# SM 40:1;O2

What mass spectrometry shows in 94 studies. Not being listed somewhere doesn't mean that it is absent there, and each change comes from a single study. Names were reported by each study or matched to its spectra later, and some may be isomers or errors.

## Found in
  blood plasma (Homo sapiens) [12 studies]
  blood plasma (Mus musculus) [7 studies]
  liver (Mus musculus) [6 studies]
  blood serum (Homo sapiens) [3 studies]
  bone marrow-derived macrophages (Mus musculus) [3 studies]
  heart (Mus musculus) [3 studies]
  cerebral cortex (Mus musculus) [3 studies]
  blood plasma (Rattus norvegicus) [3 studies]
  breast cancer cell lines (Homo sapiens) [2 studies]
  kidney cancer cell lines (Homo sapiens) [2 studies]
  liver cancer cell lines (Homo sapiens) [2 studies]
  prostate cancer cell lines (Homo sapiens) [2 studies]
  stomach cancer cell lines (Homo sapiens) [2 studies]
  thyroid cancer cells (Homo sapiens) [2 studies]
  urinary tract cancer cells (Homo sapiens) [2 studies]
  subcutaneous adipose tissue (Homo sapiens) [2 studies]
  visceral adipose tissue (Homo sapiens) [2 studies]
  feces (Homo sapiens) [2 studies]
  left ventricle (Homo sapiens) [2 studies]
  brain (Mus musculus) [2 studies]
  ear skin (Mus musculus) [2 studies]
  peritoneal macrophages (Mus musculus) [2 studies]
  basal ganglia (Mus musculus) [2 studies]
  cerebellum (Mus musculus) [2 studies]
  hippocampus (Mus musculus) [2 studies]
  hypothalamus (Mus musculus) [2 studies]
  medulla (Mus musculus) [2 studies]
  midbrain (Mus musculus) [2 studies]
  olfactory bulb (Mus musculus) [2 studies]
  pons (Mus musculus) [2 studies]
  thalamus (Mus musculus) [2 studies]
  blood serum (Mus musculus) [2 studies]
  blood plasma (Bos taurus) [1 study]
  uterine flush (Bos taurus) [1 study]
  follicular fluid (Bos taurus) [1 study]
  duodenum (Canis lupus familiaris) [1 study]
  ileum (Canis lupus familiaris) [1 study]
  colon (Canis lupus familiaris) [1 study]
  rectum (Canis lupus familiaris) [1 study]
  17CM98 cells (Canis lupus familiaris) [1 study]
  Abram cells (Canis lupus familiaris) [1 study]
  Angus cells (Canis lupus familiaris) [1 study]
  Bliley cells (Canis lupus familiaris) [1 study]
  C2 cells (Canis lupus familiaris) [1 study]
  CML10C2 cells (Canis lupus familiaris) [1 study]
  CML6M cells (Canis lupus familiaris) [1 study]
  CMT12 cells (Canis lupus familiaris) [1 study]
  CMT27 cells (Canis lupus familiaris) [1 study]
  CTAC cells (Canis lupus familiaris) [1 study]
  Cindy-HSA cells (Canis lupus familiaris) [1 study]
  D17 cells (Canis lupus familiaris) [1 study]
  DH82 cells (Canis lupus familiaris) [1 study]
  Den-HSA cells (Canis lupus familiaris) [1 study]
  Gracie cells (Canis lupus familiaris) [1 study]
  HMPOS cells (Canis lupus familiaris) [1 study]
  Jones cells (Canis lupus familiaris) [1 study]
  Kinsey cells (Canis lupus familiaris) [1 study]
  McKinley cells (Canis lupus familiaris) [1 study]
  Moresco cells (Canis lupus familiaris) [1 study]
  Nike cells (Canis lupus familiaris) [1 study]
  OS24 cells (Canis lupus familiaris) [1 study]
  OSA8 cells (Canis lupus familiaris) [1 study]
  PARKS cells (Canis lupus familiaris) [1 study]
  SB cells (Canis lupus familiaris) [1 study]
  STSA-1 cells (Canis lupus familiaris) [1 study]
  Tyler1 cells (Canis lupus familiaris) [1 study]
  Tyler2 cells (Canis lupus familiaris) [1 study]
  Yamane cells (Canis lupus familiaris) [1 study]
  skeletal muscle (Danio rerio) [1 study]
  fruit (Fragaria x ananassa) [1 study]
  autonomic ganglia cancer cell lines (Homo sapiens) [1 study]
  biliary tract cancer cell lines (Homo sapiens) [1 study]
  bone cancer cell lines (Homo sapiens) [1 study]
  central nervous system cancer cell lines (Homo sapiens) [1 study]
  endometrium cancer cell lines (Homo sapiens) [1 study]
  haematopoietic and lymphoid cancer cell lines (Homo sapiens) [1 study]
  large intestine cancer cell lines (Homo sapiens) [1 study]
  lung cancer cell lines (Homo sapiens) [1 study]
  esophagus cancer cell lines (Homo sapiens) [1 study]
  ovary cancer cell lines (Homo sapiens) [1 study]
  pancreas cancer cell lines (Homo sapiens) [1 study]
  pleura cancer cell lines (Homo sapiens) [1 study]
  salivary gland cancer cell lines (Homo sapiens) [1 study]
  skin cancer cell lines (Homo sapiens) [1 study]
  soft tissue cancer cell lines (Homo sapiens) [1 study]
  upper aerodigestive tract cancer cell lines (Homo sapiens) [1 study]
  HEK293 cells (Homo sapiens) [1 study]
  MDA-MB-468 cells (Homo sapiens) [1 study]
  SKOV3IP1 cells (Homo sapiens) [1 study]
  adipocytes (Homo sapiens) [1 study]
  urine (Homo sapiens) [1 study]
  bronchoalveolar lavage fluid (Homo sapiens) [1 study]
  AML cell lines (Homo sapiens) [1 study]
  B-cell ALL cell lines (Homo sapiens) [1 study]
  B-cell lymphoma cell lines (Homo sapiens) [1 study]
  CML cell lines (Homo sapiens) [1 study]
  Ewing sarcoma cell lines (Homo sapiens) [1 study]
  T-cell ALL cell lines (Homo sapiens) [1 study]
  T-cell lymphoma cell lines (Homo sapiens) [1 study]
  bile duct cancer cell lines (Homo sapiens) [1 study]
  chondrosarcoma cell lines (Homo sapiens) [1 study]
  colorectal cancer cell lines (Homo sapiens) [1 study]
  endometrial cancer cell lines (Homo sapiens) [1 study]
  esophageal cancer cell lines (Homo sapiens) [1 study]
  giant cell tumor cells (Homo sapiens) [1 study]
  glioma cells (Homo sapiens) [1 study]
  other leukemia cell lines (Homo sapiens) [1 study]
  NSCLC cell lines (Homo sapiens) [1 study]
  small cell lung cancer cells (Homo sapiens) [1 study]
  Burkitt lymphoma cell lines (Homo sapiens) [1 study]
  diffuse large B-cell lymphoma cell lines (Homo sapiens) [1 study]
  Hodgkin lymphoma cell lines (Homo sapiens) [1 study]
  medulloblastoma cell lines (Homo sapiens) [1 study]
  melanoma cell lines (Homo sapiens) [1 study]
  mesothelioma cell lines (Homo sapiens) [1 study]
  multiple myeloma cells (Homo sapiens) [1 study]
  neuroblastoma cell lines (Homo sapiens) [1 study]
  osteosarcoma cell lines (Homo sapiens) [1 study]
  ovarian cancer cell lines (Homo sapiens) [1 study]
  pancreatic cancer cell lines (Homo sapiens) [1 study]
  soft tissue sarcoma cells (Homo sapiens) [1 study]
  upper aerodigestive cancer cells (Homo sapiens) [1 study]
  K562 cells (Homo sapiens) [1 study]
  tongue (Homo sapiens) [1 study]
  CD4+ T cells (Homo sapiens) [1 study]
  Th17 cells (Homo sapiens) [1 study]
  breast milk (Homo sapiens) [1 study]
  jejunum lumen (Homo sapiens) [1 study]
  liver (Homo sapiens) [1 study]
  22Rv1 cells (Homo sapiens) [1 study]
  stool (Homo sapiens) [1 study]
  thyroid (Homo sapiens) [1 study]
  A375 cells (Homo sapiens) [1 study]
  HCT116 spheroids (Homo sapiens) [1 study]
  aortic valve (Homo sapiens) [1 study]
  MIA PaCa-2 cells (Homo sapiens) [1 study]
  frontal cortex (Homo sapiens) [1 study]
  blood (Homo sapiens) [1 study]
  RCC4 cells (Homo sapiens) [1 study]
  HT-1080 cells (Homo sapiens) [1 study]
  adipocyte spheroids (Homo sapiens) [1 study]
  white adipose tissue (Homo sapiens) [1 study]
  A549 cells (Homo sapiens) [1 study]
  fruit (Malus domestica) [1 study]
  C2C12 cells (Mus musculus) [1 study]
  adrenal gland (Mus musculus) [1 study]
  brown adipose tissue (Mus musculus) [1 study]
  kidney (Mus musculus) [1 study]
  skeletal muscle (Mus musculus) [1 study]
  small intestine (Mus musculus) [1 study]
  testis (Mus musculus) [1 study]
  white adipose tissue (Mus musculus) [1 study]
  cecal contents (Mus musculus) [1 study]
  proximal small intestine (Mus musculus) [1 study]
  distal small intestine (Mus musculus) [1 study]
  retina (Mus musculus) [1 study]
  macrophages (Mus musculus) [1 study]
  lung airways (Mus musculus) [1 study]
  blood serum (Mus musculus with Toxoplasma gondii) [1 study]
  heart ventricle (Mus musculus) [1 study]
  liver tumor (Mus musculus) [1 study]
  CD8+ T cells (Mus musculus) [1 study]
  mPDAC1 cells (Mus musculus) [1 study]
  pancreatic tumor cancer cells (Mus musculus) [1 study]
  pancreatic cancer cells (Mus musculus) [1 study]
  feces (Mus musculus) [1 study]
  cultured cells (Mycoplasma mycoides) [1 study]
  leaf (Ocimum basilicum) [1 study]
  blood serum (Rattus norvegicus) [1 study]
  hippocampus (Rattus norvegicus) [1 study]
  gastrocnemius muscle (Rattus norvegicus) [1 study]
  skeletal muscle (vastus lateralis) (Rattus norvegicus) [1 study]
  heart (Rattus norvegicus) [1 study]
  kidney (Rattus norvegicus) [1 study]
  adrenal gland (Rattus norvegicus) [1 study]
  colon (Rattus norvegicus) [1 study]
  spleen (Rattus norvegicus) [1 study]
  ovary (Rattus norvegicus) [1 study]
  lung (Rattus norvegicus) [1 study]
  liver (Rattus norvegicus) [1 study]
  brown adipose tissue (Rattus norvegicus) [1 study]
  white adipose tissue (Rattus norvegicus) [1 study]
  vena cava (Rattus norvegicus) [1 study]
  optic chiasm (Xenopus laevis) [1 study]
  optic tectum (Xenopus laevis) [1 study]

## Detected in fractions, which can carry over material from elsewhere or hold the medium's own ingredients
  culture medium (Cricetulus griseus) [1 study]
  culture medium (Homo sapiens) [1 study]
  blood plasma, HDL (Homo sapiens) [1 study]
  skeletal muscle, mitochondria (Homo sapiens) [1 study]
  frontal cortex, extracellular vesicles (Homo sapiens) [1 study]
  endothelial cells, extracellular vesicles (Mus musculus) [1 study]
  skeletal muscle, mitochondria (Mus musculus) [1 study]
  kidney cortex, mitochondria (Rattus norvegicus) [1 study]

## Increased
  fibrotic vs mildly diseased section [tricuspid aortic valve tissue from female patients with fibro-calcific aortic valve disease]: 2.4× (n=6)
  calcific vs mildly diseased section [tricuspid aortic valve tissue from female patients with fibro-calcific aortic valve disease]: 2.4× (n=6)
  calcific vs mildly diseased section [tricuspid aortic valve tissue from male patients with fibro-calcific aortic valve disease]: 1.6× (n=8)
  SCD inhibitor CAY10566 vs vehicle, both on low oleic acid diet [blood plasma of B16F10 melanoma-bearing C57BL/6 mice]: 1.7× (n=6)
  LPS plus IFNγ vs untreated [bone marrow-derived macrophages from mice]: 2.6× (n=4)
  phosphoethanolamine (1 day) vs control medium [activated OT-I CD8+ T cells from mice expanded in culture]: 2.2× (n=5)
  phosphoethanolamine (3 days) vs control medium [activated OT-I CD8+ T cells from mice expanded in culture]: 2.3× (n=5)
  phosphoethanolamine (5 days) vs control medium [activated OT-I CD8+ T cells from mice expanded in culture]: 2.8× (n=5)
  1 µM ARC39 (24 h) vs vehicle (0.1% DMSO) [human H1299 lung cancer cells]: 3.3× (n=3)
  cerulenin (IC50, 48 h) vs control [human HCT 116 colorectal cancer spheroids]: 2.8× (n=5)
  370 µM homocysteine for 48 h vs 100 µM methionine at 0 h [human MDA-MB-468 breast cancer cells]: 1.6× (n=4)

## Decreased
  diabetic (type 1 diabetes) vs non-diabetic [plasma of 36-week-old non-obese diabetic (NOD) mice]: 1.7× (n=30)
  myriocin vs no myriocin, both on trans-unsaturated high-fat diet [plasma of Ldlr-/- mice fed a 60% high-fat diet for 16 weeks]: 2.3× (n=5)
  alkylglycerol diet vs standard chow, in non-transgenic mice [blood plasma of 26-week-old female mice]: 2× (n=11)
  Fads2 knockout vs wild type [liver of 8-10 week old male C57BL/6J mice]: 2.4× (n=3)
  PFOA vs vehicle [liver of female humanized PPARa mice]: 2.6× (n=6)
  PFOA vs vehicle [liver of male humanized PPARa mice]: 3.9× (n=5)
  PFOA vs vehicle [liver of male PPARa-null mice]: 4.7× (n=3)
  house dust mite sensitization vs saline, filtered air [microdissected lung airways of adult female BALB/c mice]: 1.6× (n=8)
  caPI3K transgene (homozygous) vs non-transgenic, females [ventricles of approximately 20-week-old female FVB/N mice]: 1.5× (n=12)
  8 weeks of endurance training vs sedentary control [white adipose tissue of adult male F344 rats]: 1.6× (n=5)

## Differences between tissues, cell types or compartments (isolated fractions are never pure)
  bone marrow-derived macrophages vs resident peritoneal macrophages [Mus musculus]: 3.2× higher (n=6)
  bone marrow-derived macrophages vs resident peritoneal macrophages [Mus musculus]: 5.7× higher (n=6)
  cerebellum vs cerebral cortex, both 16 weeks old [Mus musculus]: 1.5× higher (n=16)